== Homo sapiens CEMIP (Cell migration-inducing and hyaluronan-binding protein) ==

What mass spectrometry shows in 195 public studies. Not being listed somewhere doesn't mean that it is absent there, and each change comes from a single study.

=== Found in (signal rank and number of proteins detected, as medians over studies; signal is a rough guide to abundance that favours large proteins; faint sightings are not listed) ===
valve interstitial cells  #120 of 7600 (1 study)
MRC-5 cells  #140 of 5900 (1 study)
osteoblasts  #250 of 7100 (1 study)
H226 cells  #180 of 3100 (1 study)
hepatic stellate cells  #360 of 6400 (1 study)
lens capsule  #150 of 680 (2 studies, 89 to 220)
MRC-5 cells (Homo sapiens with Simian adenovirus Y25 with Severe acute respiratory syndrome coronavirus 2)  #460 of 5900 (1 study)
HFFF2 cells  #680 of 6700 (1 study)
bone marrow-derived mesenchymal stromal cells  #210 of 650 (1 study)
Tig120 fibroblasts  #580 of 3500 (1 study)
LS1034 cells  #890 of 7900 (1 study)
mesangial cells  #850 of 6800 (1 study)
carotid atherosclerotic plaque  #740 of 4400 (1 study)
fibroblasts (Homo sapiens with Murine respirovirus)  #980 of 7300 (1 study)
astrocytes  #890 of 5600 (1 study)
3D bone model  #700 of 3300 (1 study)
coronary artery smooth muscle cells  #770 of 3600 (2 studies, 520 to 1000)
KGN cells  #840 of 3800 (2 studies, 340 to 1400)
HCA2 fibroblasts  #620 of 2000 (1 study)
HFF-1 cells (Homo sapiens with Monkeypox virus)  #790 of 3000 (1 study)
cerebrospinal fluid  #510 of 1200 (7 studies, 410 to 820)
KM12L4a cells  #1100 of 5600 (1 study)
colorectal cancer organoids  #1200 of 6200 (3 studies, 890 to 4100)
cortex-derived Silk-Ovarioids  #360 of 580 (1 study)
synovial fibroblasts  #1200 of 6000 (1 study)
bone marrow mesenchymal stem cells  #980 of 4000 (1 study)
arterial media  #400 of 670 (1 study)
gingival fibroblasts (Homo sapiens with Human alphaherpesvirus 1)  #1200 of 5200 (1 study)
HFF cells infected with parasites (Toxoplasma gondii with Homo sapiens)  #1000 of 4000 (1 study)
fibroblasts  #1100 of 4700 (5 studies, 1100 to 1700)
dermal fibroblasts  #1200 of 5300 (10 studies, middle half 930 to 1500)
skin fibroblasts  #1100 of 4100 (7 studies, 470 to 5900)
D283 Med cells  #1700 of 9600 (1 study)
foreskin fibroblasts  #1200 of 4900 (2 studies, 740 to 1700)
cardiac fibroblasts  #1100 of 3900 (1 study)
HFF-1 cells  #1200 of 4700 (4 studies, 520 to 2200)
fibroblasts (Homo sapiens with Human betaherpesvirus 5)  #1600 of 6900 (1 study)
Hs 578T cells  #1500 of 5800 (1 study)
MD55A3 cells  #1800 of 7700 (1 study)
astrocytes (Homo sapiens with Severe acute respiratory syndrome coronavirus 2)  #1500 of 5600 (1 study)
enteroids  #1600 of 6300 (1 study)
LS180 cells  #2200 of 11000 (1 study)
mesenchymal stem cells  #1700 of 6800 (3 studies, 860 to 3500)
cancer-associated fibroblasts  #1700 of 6700 (2 studies, 860 to 2600)
astrocytes (Homo sapiens with Human immunodeficiency virus 1 with Severe acute respiratory syndrome coronavirus 2)  #1600 of 5600 (1 study)
DKFZ-BT66 cells  #1700 of 5700 (1 study)
KM12 cells  #1700 of 5500 (2 studies, 1300 to 2200)
BJ fibroblasts  #1200 of 2500 (1 study)
SW480 and SW620 cells  #1400 of 3700 (1 study)
HFF-1 cells (Homo sapiens with Human betaherpesvirus 5)  #1700 of 5100 (1 study)
IGROV1 cells  #1800 of 5200 (1 study)
colon organoids  #1900 of 5400 (2 studies, 1500 to 2200)
bone marrow mesenchymal stromal cells  #1800 of 4800 (2 studies, 1000 to 2600)
GP2d cells  #2100 of 6200 (1 study)
DKFZ-BT40 cells  #2000 of 5600 (1 study)
LS174T cells  #2200 of 6000 (1 study)
MDA-MB-231 cells  #2500 of 7000 (5 studies, 660 to 4100)
TT cells  #2700 of 8100 (1 study)
intestinal epithelial cell monolayers  #2200 of 5500 (1 study)
adipose-derived stem cells  #1700 of 3100 (1 study)
HT-29 cells  #2300 of 5600 (2 studies)
A2780 cells  #2200 of 4900 (1 study)
iPSC-derived astrocytes (Homo sapiens with JC polyomavirus)  #2700 of 7600 (1 study)
HepG2 cells  #3000 of 8200 (3 studies, 2700 to 6000)
bone marrow stromal stem cells  #2100 of 3700 (1 study)
KM12SM cells  #2800 of 6700 (1 study)
THP-1 macrophages  #2700 of 6000 (2 studies, 2200 to 3200)
trophectoderm stem cells  #1900 of 3000 (1 study)
NIH:OVCAR-3 cells  #2500 of 4900 (1 study)
TIG-3 cells  #2900 of 6700 (1 study)
THP-1 macrophages (Homo sapiens with Vaccinia virus)  #3100 of 7200 (1 study)
JHOC-5 cells  #2600 of 5100 (1 study)
SCC13 cells  #2400 of 4400 (1 study)
OVSAHO cells  #2600 of 5000 (1 study)
CaOV3 cells  #2600 of 5000 (1 study)
patient-derived tumoroids  #3000 of 6600 (1 study)
ES-2 cells  #2600 of 4800 (1 study)
cardiac organoids  #3200 of 6600 (1 study)
SK-MEL-28 cells  #4200 of 11000 (1 study)
HFFF2 cells (Homo sapiens with Human betaherpesvirus 5)  #3300 of 6800 (1 study)
meibomian gland carcinoma cells  #2500 of 3800 (1 study)
jejunal enteroids  #3400 of 6700 (1 study)
pleura  #3200 of 5500 (1 study)
anterior lens capsule  #3200 of 5500 (1 study)
SK-OV-3 cells  #3000 of 4900 (1 study)
MCF7 cells  #4100 of 8900 (1 study)
dental pulp stem cells  #2900 of 4400 (1 study)
A375 cells  #3300 of 5500 (3 studies, 2900 to 3500)
embryonic stem cells  #4200 of 9000 (1 study)
IMR-90 cells  #3900 of 7500 (1 study)
embryoid bodies  #4300 of 9000 (1 study)
KM12C cells  #3800 of 6800 (1 study)
NCI-H660 cells  #4500 of 9500 (1 study)
HCT116 cells  #4400 of 9000 (1 study)
iPSC-derived dopaminergic neurons  #4300 of 8800 (1 study)
SW620 cells  #3900 of 6800 (3 studies, 1600 to 5100)
H441 cells  #4200 of 7600 (1 study)
lung  #4600 of 8800 (1 study)
HT-1080 cells  #4500 of 8200 (1 study)
synovial membrane  #4200 of 7000 (1 study)
K029A cells  #4000 of 6300 (1 study)
iPSC-derived astrocytes  #4400 of 6900 (2 studies, 4100 to 4700)
VL-17A cells  #4100 of 6100 (1 study)
gastric cancer cell lines  #5000 of 7500 (1 study)
melanoma  #4900 of 7300 (1 study)
liver endothelial cells  #5400 of 8400 (1 study)
HUVEC  #5700 of 8500 (1 study)
kidney tubular epithelial cells  #6100 of 9200 (1 study)
PC-3 cells  #6300 of 9000 (1 study)

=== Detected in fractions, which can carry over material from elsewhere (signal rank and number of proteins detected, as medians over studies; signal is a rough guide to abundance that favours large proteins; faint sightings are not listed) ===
KM12L4a cells, culture medium  #33 of 2700 (1 study)
MIHA cells, extracellular vesicles  #29 of 1800 (1 study)
DiFi cells, extracellular nanoparticles  #34 of 1300 (1 study)
COLO 205 cells, extracellular vesicles  #68 of 2100 (1 study)
intestinal organoids, culture medium  #18 of 92 (1 study)
colorectal cancer organoids, culture medium  #130 of 3700 (1 study)
LS1034 cells, culture medium  #180 of 5700 (1 study)
breast fibroblasts, extracellular vesicles  #83 of 1100 (1 study)
cerebrospinal fluid, extracellular vesicles  #88 of 1300 (1 study)
RPE-1 cells, cell-derived extracellular matrix  #95 of 1200 (1 study)
LoVo cells, extracellular vesicles  #170 of 2000 (1 study)
bone marrow mesenchymal stromal cells, culture medium  #190 of 1900 (1 study)
SW480 cells, extracellular vesicles  #230 of 2000 (1 study)
bone marrow mesenchymal stem cells, culture medium  #170 of 870 (1 study)
COLO 205 cells, culture medium  #300 of 2200 (1 study)
HT-29 cells, extracellular vesicles  #320 of 2300 (1 study)
brain microvessels, microvessels  #270 of 1600 (1 study)
MHCCLM3 cells, extracellular vesicles  #260 of 1500 (1 study)
ASC52telo cells, extracellular vesicles  #420 of 3700 (1 study)
HT-29 cells, culture medium  #360 of 2200 (1 study)
SW480 cells, culture medium  #370 of 2200 (1 study)
engineered vascular tissue, ECM-enriched extract (guanidine)  #750 of 7800 (1 study)
virions (Human betaherpesvirus 5 with Homo sapiens)  #450 of 2800 (1 study)
MDA-MB-231 cells, culture medium  #470 of 2800 (2 studies, 210 to 730)
stem cells from human exfoliated deciduous teeth, culture medium  #410 of 2100 (1 study)
MHCC97L cells, extracellular vesicles  #340 of 1500 (1 study)
iPSC-derived cardiac fibroblast matrix, decellularized extracellular matrix  #700 of 5700 (1 study)
myotubes, culture medium  #470 of 2500 (1 study)
dental pulp stem cells, culture medium  #460 of 2300 (1 study)
AGS cells, extracellular vesicles  #390 of 1400 (1 study)
cancer-associated fibroblasts, culture medium  #660 of 4100 (1 study)
dermal fibroblasts, extracellular matrix  #410 of 1400 (1 study)
colorectal cancer cell lines, culture medium  #760 of 4100 (1 study)
vascular smooth muscle cells, extracellular vesicles  #590 of 2300 (2 studies, 140 to 1000)
LoVo cells, culture medium  #610 of 2100 (1 study)
iPSC-derived astrocytes, extracellular vesicles  #800 of 3600 (1 study)
fibroblasts, organelles (Homo sapiens with Murine respirovirus)  #1100 of 6700 (1 study)
trophectoderm stem cells, extracellular vesicles  #670 of 2300 (1 study)
RPE1 cells, chromatin  #970 of 4600 (1 study)
fibroblasts, organelles  #1200 of 6700 (1 study)
engineered vascular tissue, soluble extract  #1500 of 8100 (1 study)
pancreatic cancer cell lines, culture medium  #1100 of 4100 (1 study)
A549 cells, early endosomes (Homo sapiens with Influenza A virus)  #1500 of 7400 (1 study)

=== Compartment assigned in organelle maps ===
dense cytosol  MRC-5 cells, fibroblasts

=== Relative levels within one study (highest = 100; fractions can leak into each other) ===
stomach cancer cell lines 100, large intestine cancer cell lines 59, pleura cancer cell lines 47, skin cancer cell lines 38, down to autonomic ganglia cancer cell lines 14
hepatic stellate cells 100
foreskin fibroblasts 100, induced pluripotent stem cells 9, embryoid bodies 8
foreskin fibroblasts 100, embryonic stem cells 15, embryoid bodies 15
foreskin fibroblasts 100, embryoid bodies 21, embryonic stem cells 16
COG-LL-402h cells 100, ALL-SIL cells 14, NALL-1 cells 9, MN-60 cells 9, down to CCRF-CEM cells 7
TT cells 100, COR-L24 cells 1
fractions of trophectoderm stem cells: extracellular vesicles 100, nanovesicles 73, whole 18
IGROV1 cells 100, A2780 cells 77, SK-OV-3 cells 69, NIH:OVCAR-3 cells 67, down to KURAMOCHI cells 42
fractions of MDA-MB-231 cells: small extracellular vesicles 100, motile vesicles 2, large extracellular vesicles 1, blebbisomes 1

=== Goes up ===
6 Gy irradiation (48 h) vs untreated, in PBRM1 knockout cells — human 1BR3-hTERT immortalized fibroblasts — 11-fold (n=2)
CR-1-31-B (10 nM, 36 h) vs DMSO — human A375 melanoma cells — 3-fold (n=4)
BRAF-inhibitor-resistant A375R vs parental A375, both DMSO-treated — BRAF-inhibitor-resistant human A375R melanoma cells selected with PLX4032 vs human A375 melanoma cells — 3.7-fold (n=4)
Alzheimer's disease vs age-matched controls — angular gyrus of human brain, sarkosyl-insoluble fraction — 3.8-fold (n=44)
active MSC-EV preparations vs platelet lysate EV control — extracellular vesicles from conditioned medium of human bone marrow mesenchymal stromal cells vs extracellular vesicles prepared from unconditioned platelet lysate-supplemented culture medium — 8.2-fold (n=3)
colon tumour vs non-tumour mucosa — extracellular vesicles isolated from the interstitium of human colon tissue — 5.8-fold (n=10)
10 uM niclosamide vs DMSO — human foreskin fibroblasts (HFF) — 3.5-fold (n=3, technical repeats)
YRDC knockdown vs control knockdown, both in high threonine medium — human GSC456 glioblastoma stem cells — 1.8-fold (n=4)
CB039 (24 h) vs DMSO — human HCT-116 colon cancer cells — 1.9-fold (n=4)
acetaminophen plus interleukin-6 vs interleukin-6 alone — human HepG2 hepatoma cells — 4.3-fold (n=3)
PRMT6 knockout vs none, both in JMJD5 knockout cells — human HepG2 cells — 1.7-fold (n=3)
MG132 (from 2 h after infection) vs no MG132, in vaccinia virus infection at 12 h — human HFFF-TERT fibroblasts — 2-fold (n=3)
CD44 siRNA knockdown vs control — human Hs578T breast cancer cells — 1.8-fold (n=3)
RSL3 vs vehicle (DMSO) — human HT-1080 fibrosarcoma cells — 4.4-fold (n=3)
PHD2 and GSTP1 double knockout vs control — human HT29 colorectal cancer cells — 2-fold (n=3)
25 µM mitragynine (24 h) vs DMSO vehicle — human HT-29 colorectal adenocarcinoma cells — 1.7-fold (n=5)
DMAG-17 (3 days) vs untreated — proliferative early-passage human IMR90 lung fibroblasts — 2.1-fold (n=3)
serum starvation (0.01% FBS, 1 day) vs complete medium — proliferative early-passage human IMR90 lung fibroblasts — 2.4-fold (n=3)
TNFα and IL-1β stimulation (14 days) vs unstimulated — small extracellular vesicles from the supernatant of human iPSC-derived astrocytes — 4-fold (n=5)
pro-fibrotic conditions (no bFGF, higher seeding density) vs control (bFGF) — decellularized extracellular matrix deposited by iPSC-derived cardiac fibroblasts — 3.8-fold (n=3)
pitavastatin (24 h) vs DMSO, in BRAF-inhibitor resistant cells — human K029A melanoma cells — 3-fold (n=3)
chronic BRAF-inhibitor resistant vs parental, both DMSO-treated — human K029A melanoma cells — 6.1-fold (n=3)
pitavastatin (24 h) vs DMSO, in LacZ-expressing cells — chronically BRAF-inhibitor adapted human K029A melanoma cells — 1.9-fold (n=3)
A-83-01 vs no inhibitor, both with TGFb — human LX2 hepatic stellate cells — 5.7-fold (n=3)
25% cell-free amniotic fluid vs none, both with TGFb — human LX2 hepatic stellate cells — 4.6-fold (n=3)
CD44 siRNA knockdown vs control — human MDA-MB-231 breast cancer cells — 1.3-fold (n=3)
TGFb1 (20 ng/ml, 5 h) vs untreated, both with control siRNA — conditioned medium of immortalized Duchenne muscular dystrophy human myotubes — 2.4-fold (n=3)
TGFb1 (20 ng/ml, 5 h) vs untreated, both with SETDB1 knockdown — conditioned medium of immortalized Duchenne muscular dystrophy human myotubes — 2.6-fold (n=3)
IFN-γ (48 h) vs no IFN-γ, both with negative control siRNA — human NCI-H1944 lung adenocarcinoma cells — 1.9-fold (n=3)
IFN-γ (48 h) vs no IFN-γ, both with PTP4A1 siRNA — human NCI-H1944 lung adenocarcinoma cells — 2.3-fold (n=3)
DOT1L inhibitor plus EZH2 inhibitor vs DMSO — human OCI-Ly18 diffuse large B cell lymphoma cells — 2.5-fold (n=4)
PC3 prostate cancer cells vs benign RWPE-1 cells, both in MEM — human PC3 prostate cancer cells vs human RWPE-1 benign prostate epithelial cells — quantified only in PC3 (n=3)
GW9662 vs DMSO (4 days) — in vitro differentiated human SGBS adipocytes — 2.2-fold (n=4)
SW620 vs SW480 cells — human SW620 colorectal adenocarcinoma cells vs human SW480 colorectal adenocarcinoma cells — 2.7-fold (n=3)
100 mM ethanol for 48 h vs untreated — human VL-17A cells (HepG2 derivative overexpressing alcohol dehydrogenase and CYP2E1) — 1.5-fold (n=5)
GRASP55 knockout vs wild type — secreted proteins in culture medium of human WI-26 fibroblasts — 2.7-fold (n=4)

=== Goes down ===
riboflavin-deficient vs 1 µM riboflavin medium, 96 h — human A375 melanoma cells — 2.8-fold (n=5)
riboflavin-deficient vs 1 µM riboflavin medium, 144 h — human A375 melanoma cells — 3.5-fold (n=5)
bleomycin (60 ug/mL, 72 h) vs DMSO control — human A549 lung adenocarcinoma cells — 1.6-fold (n=5)
term vs second trimester gestation — extracellular vesicles isolated from human amniotic fluid — 9.9-fold (n=6)
osteogenic induction for 14 days vs growth medium (day 0), mock control cells — human ASC/TERT1 adipose-derived mesenchymal stem cells carrying an empty vector — 1.8-fold (n=3)
SARS-CoV-2 infection vs mock — primary human brain astrocytes cultured from healthy cortical tissue — 2-fold (n=3)
HIV-1 and SARS-CoV-2 co-infection vs mock — primary human brain astrocytes cultured from healthy cortical tissue — 2.1-fold (n=3)
adipogenic differentiation (14 days) vs undifferentiated — human bone marrow-derived mesenchymal stromal cells expanded in culture — 7.3-fold (n=5)
hESC-macrophage engraftment vs no macrophages, day 3 — engineered cardiac microtissues from human embryonic stem cell-derived cardiomyocytes and fibroblasts — 2.6-fold (n=7)
differentiated cells vs stem cells — differentiated epithelial cells of human colon organoids grown in vitro vs stem cells of human colon organoids grown in vitro — 1.6-fold (n=3)
wild-type anastellin (30 µM, 24 h) vs untreated — conditioned basal media from primary human coronary artery smooth muscle cells — 3.4-fold (n=3)
DTT vs untreated — human dermal fibroblasts — 2.3-fold (n=3)
DTT vs no DTT, both with PDGF — human dermal fibroblasts — 2.1-fold (n=3)
doxycycline-induced anti-PRSS35 shRNA vs anti-PRSS35 shRNA without doxycycline (DMSO) — extracellular matrix purified from cultured human dermal fibroblasts with inducible shRNA, treated with sorbitol — 4.6-fold (n=3)
rosiglitazone vs solvent control — adipocytes differentiated in culture from stromal vascular fraction cells of human subcutaneous adipose tissue — 3.1-fold (n=7)
3D bioreactor vs 2D plate culture, exomeres — conditioned medium of human DiFi colorectal cancer cells — quantified only in Exomere 2D (n=3)
3D bioreactor vs 2D plate culture, supermeres — conditioned medium of human DiFi colorectal cancer cells — quantified only in Supermere 2D (n=3)
HSV-1 RF (3 h) vs mock — cytoplasmic fraction of primary human foreskin fibroblasts — 1.9-fold (n=3)
HSV-1 RF (3 h) vs mock — nuclear fraction of primary human foreskin fibroblasts — 1.9-fold (n=3)
HSV-1 infection 36 h vs 0 h — human gingival fibroblasts cultured in vitro — 1.9-fold (n=3)
HSV-1 infection 48 h vs 0 h — human gingival fibroblasts cultured in vitro — 1.9-fold (n=3)
HSV-1 infection 72 h vs 0 h — human gingival fibroblasts cultured in vitro — 1.8-fold (n=3)
HCMV infection (48 h) vs mock, in wild-type cells — human HFF-1 foreskin fibroblasts — 3.1-fold (n=4)
HCMV infection (72 h) vs mock, in wild-type cells — human HFF-1 foreskin fibroblasts — 4.3-fold (n=4)
HCMV infection (48 h) vs mock, in ZAP knockout cells — human HFF-1 foreskin fibroblasts — 3.9-fold (n=4)
HCMV infection (72 h) vs mock, in ZAP knockout cells — human HFF-1 foreskin fibroblasts — 11-fold (n=4)
monkeypox virus infection (12 h) vs mock infection (12 h) — human HFF-1 foreskin fibroblast cells — 1.7-fold (n=5)
monkeypox virus infection (24 h) vs mock infection (24 h) — human HFF-1 foreskin fibroblast cells — 8.5-fold (n=5)
NCGC-6782 (1 µM, 24 h) vs DMSO — human HT-1080 cells — 11-fold (n=4)
replicative senescent vs proliferative — NP-40-insoluble fraction of human IMR90 lung fibroblasts — 1.7-fold (n=4)
replicative senescent vs proliferative, both ATP-supplemented — NP-40-insoluble fraction of human IMR90 lung fibroblasts — 1.8-fold (n=4)
replicative senescent vs proliferative — NP-40-soluble fraction of human IMR90 lung fibroblasts — 1.7-fold (n=4)
replicative senescent vs proliferative, both ATP-supplemented — NP-40-soluble fraction of human IMR90 lung fibroblasts — 1.7-fold (n=4)
replicative senescent vs proliferative — total lysate of human IMR90 lung fibroblasts — 1.6-fold (n=4)
Inflachromene (5 days) vs untreated — proliferative early-passage human IMR90 lung fibroblasts — 2.3-fold (n=3)
replicative senescence vs proliferative cells — human IMR90 lung fibroblasts — 1.7-fold (n=4)
replicative senescence vs proliferative — human IMR90 lung fibroblasts — 2-fold (n=4)
replicative senescence vs proliferative, both treated with 8 uM Bortezomib for 4 h — human IMR90 lung fibroblasts — 1.7-fold (n=4)
basal-out suspension culture vs Matrigel culture, both in differentiation medium for 6 days — human jejunal enteroids derived from adult stem cells — 5.7-fold (n=4)
apical-out suspension culture vs Matrigel culture, both in differentiation medium for 6 days — human jejunal enteroids derived from adult stem cells — 4.8-fold (n=4)
pitavastatin plus GGPP vs pitavastatin alone, in BRAF-inhibitor resistant cells — human K029A melanoma cells — 3-fold (n=3)
50 µM forskolin (24 h) vs ethanol solvent control — human KGN granulosa tumor cells — 2.3-fold (n=3)
TGF-β for 48 h (samples labelled tgfb_1ug) vs untreated — primary human kidney proximal tubular epithelial cells (hTECs) expanded in culture — 1.5-fold (n=3)
TGF-β for 48 h (samples labelled tgfb_2ug) vs untreated — primary human kidney proximal tubular epithelial cells (hTECs) expanded in culture — 1.5-fold (n=3)
palbociclib (7 days) vs DMSO — serum-free culture medium of human MDA-MB-231 breast cancer cells — 1.7-fold (n=3)
Melbourne Medium vs conventional DMEM, both in 2D culture — human MDA-MB-231 breast cancer cells — 3.1-fold (n=4)
radioresistant OE33R vs parental radiosensitive OE33P — human OE33 oesophageal adenocarcinoma cells — quantified only in radiosensitive parental (n=4)
enlarged cells vs contact-inhibited cells, both in palbociclib for 6 days — human RPE1 cells arrested in G1 with palbociclib — 1.7-fold (n=3)
10 µM TBBPS vs DMSO (8 days) — in vitro differentiated human SGBS adipocytes — 1.5-fold (n=4)
10 µM TCBPA vs DMSO (8 days) — in vitro differentiated human SGBS adipocytes — 1.5-fold (n=4)
differentiation for 10 days vs undifferentiated, wild type — human SH-SY5Y neuroblastoma cells — quantified only in WT undifferentiated (n=3)
acidic pH 6.4 vs pH 7.4, both in hypoxia — human SW1222 colorectal cancer cells — 1.6-fold (n=3)
MVA infection (12 h) vs mock-infected (12 h) — PMA-differentiated human THP-1 macrophages — 3-fold (n=2)
MVA infection with cytosine arabinoside (12 h) vs mock-infected (12 h) — PMA-differentiated human THP-1 macrophages — 3-fold (n=2)

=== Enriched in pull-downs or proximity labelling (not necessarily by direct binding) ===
nanoparticle set A enrichment vs no nanoparticles — human cerebrospinal fluid peptides in the flow-through of mixed-mode anion exchange glycopeptide enrichment — 6.9-fold (n=2)
2'MOE phosphorothioate SSO pull-down vs beads alone — streptavidin bead pull-downs from lysates of differentiated human KM571 muscle cells — quantified only in 2'MOE SSO (n=3)
POU5F1B-HA pull-down vs GFP control — anti-HA pull-downs from human HT29 colorectal cancer cells with doxycycline-induced transgene — 13-fold (n=3)
IFNAR1-TurboID vs Lyn11-GFP-TurboID, both with IFN-α2 for 20 min — streptavidin pull-downs of biotinylated proteins from human MRC-5/hTERT lung fibroblasts expressing TurboID fusions — quantified only in IFNAR1 20 min (n=3)
IFNAR1-TurboID vs Lyn11-GFP-TurboID, both with IFN-α2 for 60 min — streptavidin pull-downs of biotinylated proteins from human MRC-5/hTERT lung fibroblasts expressing TurboID fusions — quantified only in IFNAR1 60 min (n=3)

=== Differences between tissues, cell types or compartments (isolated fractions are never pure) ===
late vs early endosomes, infected without amphotericin B — Homo sapiens A549 cells — 2.2-fold lower (n=3)
cancer-associated fibroblasts vs cancer cell lines — Homo sapiens — 51-fold higher (n=3)
extracellular vesicles vs input CSF — Homo sapiens cerebrospinal fluid — 57-fold higher (n=2, technical repeats)
supermeres vs extracellular vesicle pellet, 2D culture — conditioned medium of human DiFi colorectal cancer cells — 8.1-fold lower (n=3)
fibroblasts vs iPSCs — Homo sapiens — 11-fold higher (n=3)
foreskin fibroblasts vs H9 embryonic stem cells — Homo sapiens — 6.4-fold higher (n=3)
foreskin fibroblasts vs HS980 embryonic stem cells — Homo sapiens — 5.8-fold higher (n=3)
nuclear vs cytoplasmic fraction, mock-infected — Homo sapiens foreskin fibroblasts — 1.8-fold higher (n=3)
immortalized HCMEC/D3 cells vs primary HBMVEC — Homo sapiens — 1.7-fold lower (n=3)
hepatic stellate cells vs hepatocytes — Homo sapiens — quantified only in Stellate cells (n=3)
KURAMOCHI vs CAOV3 cells — Homo sapiens — 1.5-fold lower (n=6)
MoVes vs small EVs — extracellular vesicles from human MDA-MB-231 breast cancer cells — 59-fold lower (n=3)
PC3 vs 22RV1 cells, both vehicle controls in full medium — Homo sapiens — 7.7-fold lower (n=2)
extracellular vesicles vs whole cell lysate — Homo sapiens trophectoderm stem cells — 6.1-fold higher (n=6)